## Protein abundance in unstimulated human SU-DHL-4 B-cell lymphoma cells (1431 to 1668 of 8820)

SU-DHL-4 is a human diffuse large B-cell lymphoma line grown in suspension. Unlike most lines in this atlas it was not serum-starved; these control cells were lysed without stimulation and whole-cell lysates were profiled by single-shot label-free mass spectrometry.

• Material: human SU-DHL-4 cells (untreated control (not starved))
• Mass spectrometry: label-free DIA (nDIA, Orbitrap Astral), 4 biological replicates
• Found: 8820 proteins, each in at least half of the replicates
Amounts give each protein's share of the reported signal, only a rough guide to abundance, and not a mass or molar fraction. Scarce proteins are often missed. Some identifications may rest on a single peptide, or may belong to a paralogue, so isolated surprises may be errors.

• DYNC1I2 – Cytoplasmic dynein 1 intermediate chain 2	120 ppm
• ACAD9 – Complex I assembly factor ACAD9, mitochondrial	120 ppm
• GSPT2 – Eukaryotic peptide chain release factor GTP-binding subunit ERF3B	120 ppm
• RTCA – RNA 3'-terminal phosphate cyclase	120 ppm
• HUWE1 – E3 ubiquitin-protein ligase HUWE1	120 ppm
• LETM1 – Mitochondrial proton/calcium exchanger protein	120 ppm
• NDUFS2 – NADH dehydrogenase [ubiquinone] iron-sulfur protein 2, mitochondrial	120 ppm
• NHP2 – H/ACA ribonucleoprotein complex subunit 2	120 ppm
• USO1 – General vesicular transport factor p115	120 ppm
• HSPB1 – Heat shock protein beta-1	120 ppm
• AGL – Glycogen debranching enzyme	120 ppm
• RDH11 – Retinol dehydrogenase 11	120 ppm
• SRP72 – Signal recognition particle subunit SRP72	120 ppm
• RRP12 – RRP12-like protein	120 ppm
• DYNC1LI1 – Cytoplasmic dynein 1 light intermediate chain 1	120 ppm
• DDX47 – Probable ATP-dependent RNA helicase DDX47	120 ppm
• PYCR1 – Pyrroline-5-carboxylate reductase 1, mitochondrial	120 ppm
• YKT6 – Synaptobrevin homolog YKT6	120 ppm
• GABARAPL2 – Gamma-aminobutyric acid receptor-associated protein-like 2	120 ppm
• LAMP2 – Lysosome-associated membrane glycoprotein 2	120 ppm
• GFM1 – Elongation factor G, mitochondrial	120 ppm
• RAB3GAP1 – Rab3 GTPase-activating protein catalytic subunit	120 ppm
• GMFB – Glia maturation factor beta	120 ppm
• XPOT – Exportin-T	120 ppm
• SUCLA2 – Succinate--CoA ligase [ADP-forming] subunit beta, mitochondrial	120 ppm
• RFTN1 – Raftlin	120 ppm
• MPDU1 – Mannose-P-dolichol utilization defect 1 protein	120 ppm
• TXNRD1 – Thioredoxin reductase 1, cytoplasmic	120 ppm
• SNW1 – SNW domain-containing protein 1	120 ppm
• DNAJC7 – DnaJ homolog subfamily C member 7	120 ppm
• TK1 – Thymidine kinase, cytosolic	120 ppm
• BAG2 – BAG family molecular chaperone regulator 2	120 ppm
• RAB5B – Ras-related protein Rab-5B	120 ppm
• TMEM126A – Transmembrane protein 126A	120 ppm
• UQCRFS1 – Cytochrome b-c1 complex subunit Rieske, mitochondrial	120 ppm
• NRAS – GTPase NRas	120 ppm
• MTAP – S-methyl-5'-thioadenosine phosphorylase	120 ppm
• KIF2A – Kinesin-like protein KIF2A	120 ppm
• ALDH5A1 – Succinate-semialdehyde dehydrogenase, mitochondrial	120 ppm
• MRPS15 – Small ribosomal subunit protein uS15m	120 ppm
• MRPS22 – Small ribosomal subunit protein mS22	120 ppm
• TARS3 – Threonine--tRNA ligase 2, cytoplasmic	120 ppm
• CNPY2 – Protein canopy homolog 2	110 ppm
• PIN4 – Peptidyl-prolyl cis-trans isomerase NIMA-interacting 4	110 ppm
• MIX23 – Protein MIX23	110 ppm
• DNPEP – Aspartyl aminopeptidase	110 ppm
• AARSD1 – Alanyl-tRNA editing protein Aarsd1	110 ppm
• GNL1 – Guanine nucleotide-binding protein-like 1	110 ppm
• GORASP2 – Golgi reassembly-stacking protein 2	110 ppm
• KTN1 – Kinectin	110 ppm
• DDX19A – ATP-dependent RNA helicase DDX19A	110 ppm
• DERL1 – Derlin-1	110 ppm
• NOL7 – U3 small nucleolar RNA-associated protein NOL7	110 ppm
• EVL – Ena/VASP-like protein	110 ppm
• QKI – KH domain-containing RNA-binding protein QKI	110 ppm
• COMT – Catechol O-methyltransferase	110 ppm
• PLCH1 – 1-phosphatidylinositol 4,5-bisphosphate phosphodiesterase eta-1	110 ppm
• NOLC1 – Nucleolar and coiled-body phosphoprotein 1	110 ppm
• OGA – Protein O-GlcNAcase	110 ppm
• CKAP4 – Cytoskeleton-associated protein 4	110 ppm
• SEC23A – Protein transport protein Sec23A	110 ppm
• PPP1CB – Serine/threonine-protein phosphatase PP1-beta catalytic subunit	110 ppm
• AK3 – GTP:AMP phosphotransferase AK3, mitochondrial	110 ppm
• CARM1 – Histone-arginine methyltransferase CARM1	110 ppm
• EDC4 – Enhancer of mRNA-decapping protein 4	110 ppm
• RPA2 – Replication protein A 32 kDa subunit	110 ppm
• POLDIP3 – Polymerase delta-interacting protein 3	110 ppm
• LUC7L – Putative RNA-binding protein Luc7-like 1	110 ppm
• PYGM – Glycogen phosphorylase, muscle form	110 ppm
• PSMB8 – Proteasome subunit beta type-8	110 ppm
• ERLIN2 – Erlin-2	110 ppm
• SEC24C – Protein transport protein Sec24C	110 ppm
• UGDH – UDP-glucose 6-dehydrogenase	110 ppm
• STIM1 – Stromal interaction molecule 1	110 ppm
• MRPS7 – Small ribosomal subunit protein uS7m	110 ppm
• POLR2B – DNA-directed RNA polymerase II subunit RPB2	110 ppm
• PYCARD – Apoptosis-associated speck-like protein containing a CARD	110 ppm
• UNC45A – Protein unc-45 homolog A	110 ppm
• RAB8B – Ras-related protein Rab-8B	110 ppm
• NHERF1 – Na(+)/H(+) exchange regulatory cofactor NHE-RF1	110 ppm
• ACTR3B – Actin-related protein 3B	110 ppm
• AP2M1 – AP-2 complex subunit mu	110 ppm
• ARHGEF1 – Rho guanine nucleotide exchange factor 1	110 ppm
• NUDCD1 – NudC domain-containing protein 1	110 ppm
• KRT14 – Keratin, type I cytoskeletal 14	110 ppm
• LSM4 – U6 snRNA-associated Sm-like protein LSm4	110 ppm
• VAPB – Vesicle-associated membrane protein-associated protein B/C	110 ppm
• CD99 – CD99 antigen	110 ppm
• NUP133 – Nuclear pore complex protein Nup133	110 ppm
• TFG – Protein TFG	110 ppm
• GFPT1 – Glutamine--fructose-6-phosphate aminotransferase [isomerizing] 1	110 ppm
• SMARCA4 – SWI/SNF-related matrix-associated actin-dependent regulator of chromatin subfamily A member 4	110 ppm
• POLR2G – DNA-directed RNA polymerase II subunit RPB7	110 ppm
• PAIP1 – Polyadenylate-binding protein-interacting protein 1	110 ppm
• RRS1 – Ribosome biogenesis regulatory protein homolog	110 ppm
• PARVG – Gamma-parvin	110 ppm
• MTDH – Protein LYRIC	110 ppm
• ACBD3 – Golgi resident protein GCP60	110 ppm
• HDLBP – Vigilin	110 ppm
• NIT2 – Omega-amidase NIT2	110 ppm
• OSGEP – tRNA N6-adenosine threonylcarbamoyltransferase	110 ppm
• MYCBP – c-Myc-binding protein	110 ppm
• SPTBN2 – Spectrin beta chain, non-erythrocytic 2	110 ppm
• IRAG2 – Inositol 1,4,5-triphosphate receptor associated 2	110 ppm
• TBL3 – Transducin beta-like protein 3	110 ppm
• MOGS – Mannosyl-oligosaccharide glucosidase	110 ppm
• POLR1C – DNA-directed RNA polymerases I and III subunit RPAC1	110 ppm
• NTPCR – Cancer-related nucleoside-triphosphatase	110 ppm
• CARS1 – Cysteine--tRNA ligase, cytoplasmic	110 ppm
• NCAPD2 – Condensin complex subunit 1	110 ppm
• HLA-DQB1 – HLA class II histocompatibility antigen, DQ beta 1 chain	110 ppm
• STAT6 – Signal transducer and activator of transcription 6	110 ppm
• SAFB – Scaffold attachment factor B1	110 ppm
• CYRIA – CYFIP-related Rac1 interactor A	110 ppm
• CWF19L1 – CWF19-like protein 1	110 ppm
• ACAA1 – 3-ketoacyl-CoA thiolase, peroxisomal	110 ppm
• SAE1 – SUMO-activating enzyme subunit 1	110 ppm
• RAB8A – Ras-related protein Rab-8A	110 ppm
• EIF2B3 – Translation initiation factor eIF2B subunit gamma	110 ppm
• FDFT1 – Squalene synthase	110 ppm
• FAHD1 – Oxaloacetate tautomerase FAHD1, mitochondrial	110 ppm
• SERPINB1 – Leukocyte elastase inhibitor	110 ppm
• IMPA1 – Inositol monophosphatase 1	110 ppm
• IRGQ – Immunity-related GTPase family Q protein	110 ppm
• WDR12 – Ribosome biogenesis protein WDR12	110 ppm
• COPS2 – COP9 signalosome complex subunit 2	110 ppm
• UGGT1 – UDP-glucose:glycoprotein glucosyltransferase 1	110 ppm
• SF3B4 – Splicing factor 3B subunit 4	110 ppm
• MAPRE2 – Microtubule-associated protein RP/EB family member 2	110 ppm
• PRKAR2A – cAMP-dependent protein kinase type II-alpha regulatory subunit	110 ppm
• POR – NADPH--cytochrome P450 reductase	110 ppm
• MRPS16 – Small ribosomal subunit protein bS16m	110 ppm
• TMEM43 – Transmembrane protein 43	110 ppm
• YARS2 – Tyrosine--tRNA ligase, mitochondrial	110 ppm
• IFT25 – Intraflagellar transport protein 25 homolog	110 ppm
• DDX46 – Probable ATP-dependent RNA helicase DDX46	110 ppm
• NCAPH – Condensin complex subunit 2	110 ppm
• CLPX – ATP-dependent clpX-like chaperone, mitochondrial	110 ppm
• CHD3 – Chromodomain-helicase-DNA-binding protein 3	110 ppm
• TMED8 – Protein TMED8	110 ppm
• HLA-DOA – HLA class II histocompatibility antigen, DO alpha chain	110 ppm
• BCAP31 – B-cell receptor-associated protein 31	110 ppm
• FNTA – Protein farnesyltransferase/geranylgeranyltransferase type-1 subunit alpha	110 ppm
• CTBP2 – C-terminal-binding protein 2	110 ppm
• TPP1 – Tripeptidyl-peptidase 1	110 ppm
• CSTF2T – Cleavage stimulation factor subunit 2 tau variant	110 ppm
• ADD1 – Alpha-adducin	110 ppm
• SLTM – SAFB-like transcription modulator	110 ppm
• EPB41L3 – Band 4.1-like protein 3	110 ppm
• FLOT1 – Flotillin-1	110 ppm
• PELP1 – Proline-, glutamic acid- and leucine-rich protein 1	110 ppm
• FTSJ3 – pre-rRNA 2'-O-ribose RNA methyltransferase FTSJ3	110 ppm
• ENOPH1 – Enolase-phosphatase E1	100 ppm
• PTPN11 – Tyrosine-protein phosphatase non-receptor type 11	100 ppm
• SLC25A12 – Electrogenic aspartate/glutamate antiporter SLC25A12, mitochondrial	100 ppm
• REL – Proto-oncogene c-Rel	100 ppm
• PAXBP1 – PAX3- and PAX7-binding protein 1	100 ppm
• FAM98A – Protein FAM98A	100 ppm
• NUP85 – Nuclear pore complex protein Nup85	100 ppm
• YTHDF3 – YTH domain-containing family protein 3	100 ppm
• CCDC6 – Coiled-coil domain-containing protein 6	100 ppm
• NAE1 – NEDD8-activating enzyme E1 regulatory subunit	100 ppm
• NMT2 – Glycylpeptide N-tetradecanoyltransferase 2	100 ppm
• RAB6A – Ras-related protein Rab-6A	100 ppm
• ICAM3 – Intercellular adhesion molecule 3	100 ppm
• NUP153 – Nuclear pore complex protein Nup153	100 ppm
• ECI1 – Enoyl-CoA delta isomerase 1, mitochondrial	100 ppm
• ATAD3B – ATPase family AAA domain-containing protein 3B	100 ppm
• UBL5 – Ubiquitin-like protein 5	100 ppm
• OSBP – Oxysterol-binding protein 1	100 ppm
• INPP5D – Phosphatidylinositol 3,4,5-trisphosphate 5-phosphatase 1	100 ppm
• GLTP – Glycolipid transfer protein	100 ppm
• EHD2 – EH domain-containing protein 2	100 ppm
• ANXA13 – Annexin A13	100 ppm
• NDUFV1 – NADH dehydrogenase [ubiquinone] flavoprotein 1, mitochondrial	100 ppm
• STAT5A – Signal transducer and activator of transcription 5A	100 ppm
• SNX5 – Sorting nexin-5	100 ppm
• SON – Protein SON	100 ppm
• DDX27 – Probable ATP-dependent RNA helicase DDX27	100 ppm
• MAP2K1 – Dual specificity mitogen-activated protein kinase kinase 1	100 ppm
• NDUFB1 – NADH dehydrogenase [ubiquinone] 1 beta subcomplex subunit 1	100 ppm
• AASDHPPT – L-aminoadipate-semialdehyde dehydrogenase-phosphopantetheinyl transferase	100 ppm
• METAP1 – Methionine aminopeptidase 1	100 ppm
• PPP3R1 – Calcineurin subunit B type 1	100 ppm
• IDH3B – Isocitrate dehydrogenase [NAD] subunit beta, mitochondrial	100 ppm
• THOC6 – THO complex subunit 6	100 ppm
• NUP98 – Nuclear pore complex protein Nup98-Nup96	100 ppm
• ADISSP – Adipose-secreted signaling protein	100 ppm
• BCAT2 – Branched-chain-amino-acid aminotransferase, mitochondrial	100 ppm
• AGK – Acylglycerol kinase, mitochondrial	100 ppm
• RBM12 – RNA-binding protein 12	100 ppm
• UBE2D3 – Ubiquitin-conjugating enzyme E2 D3	100 ppm
• CZIB – CXXC motif containing zinc binding protein	100 ppm
• NUP50 – Nuclear pore complex protein Nup50	100 ppm
• FXR1 – RNA-binding protein FXR1	100 ppm
• EIF1AY – Eukaryotic translation initiation factor 1A, Y-chromosomal	100 ppm
• TCERG1 – Transcription elongation regulator 1	100 ppm
• NUP214 – Nuclear pore complex protein Nup214	100 ppm
• POLD1 – DNA polymerase delta catalytic subunit	100 ppm
• HSPBP1 – Hsp70-binding protein 1	100 ppm
• IMP3 – U3 small nucleolar ribonucleoprotein protein IMP3	100 ppm
• CBFB – Core-binding factor subunit beta	100 ppm
• CNOT9 – CCR4-NOT transcription complex subunit 9	100 ppm
• DRAP1 – Dr1-associated corepressor	100 ppm
• OGFR – Opioid growth factor receptor	100 ppm
• LRRC47 – Leucine-rich repeat-containing protein 47	100 ppm
• SAMM50 – Sorting and assembly machinery component 50 homolog	100 ppm
• CCDC43 – Coiled-coil domain-containing protein 43	100 ppm
• PTBP3 – Polypyrimidine tract-binding protein 3	100 ppm
• CPT1A – Carnitine O-palmitoyltransferase 1, liver isoform	100 ppm
• PPP1R9A – Neurabin-1	100 ppm
• RBM28 – RNA-binding protein 28	100 ppm
• MRPS28 – Small ribosomal subunit protein bS1m	100 ppm
• MYO1F – Unconventional myosin-If	100 ppm
• HK2 – Hexokinase-2	100 ppm
• GATAD2B – Transcriptional repressor p66-beta	100 ppm
• EIF1 – Eukaryotic translation initiation factor 1	100 ppm
• EIF2AK2 – Interferon-induced, double-stranded RNA-activated protein kinase	100 ppm
• RTN3 – Reticulon-3	100 ppm
• PGM2 – Phosphopentomutase	100 ppm
• MRE11 – Double-strand break repair protein MRE11	99 ppm
• NDUFB11 – NADH dehydrogenase [ubiquinone] 1 beta subcomplex subunit 11, mitochondrial	99 ppm
• CD2BP2 – CD2 antigen cytoplasmic tail-binding protein 2	99 ppm
• RNMT – mRNA cap guanine-N(7) methyltransferase	99 ppm
• CMAS – N-acylneuraminate cytidylyltransferase	99 ppm
• PDS5B – Sister chromatid cohesion protein PDS5 homolog B	99 ppm
• NDUFA11 – NADH dehydrogenase [ubiquinone] 1 alpha subcomplex subunit 11	99 ppm
• PUS7 – Pseudouridylate synthase 7 homolog	99 ppm
• AP3D1 – AP-3 complex subunit delta-1	99 ppm
• HLA-DRB1 – HLA class II histocompatibility antigen, DRB1 beta chain	99 ppm
• SDCBP – Syntenin-1	99 ppm
• NDUFB4 – NADH dehydrogenase [ubiquinone] 1 beta subcomplex subunit 4	99 ppm
• MAST4 – Microtubule-associated serine/threonine-protein kinase 4	99 ppm
• HDHD5 – Haloacid dehalogenase-like hydrolase domain-containing 5	99 ppm
• DFFA – DNA fragmentation factor subunit alpha	98 ppm
• PYM1 – Partner of Y14 and mago	98 ppm
• MAPK3 – Mitogen-activated protein kinase 3	98 ppm
• PRKAA1 – 5'-AMP-activated protein kinase catalytic subunit alpha-1	98 ppm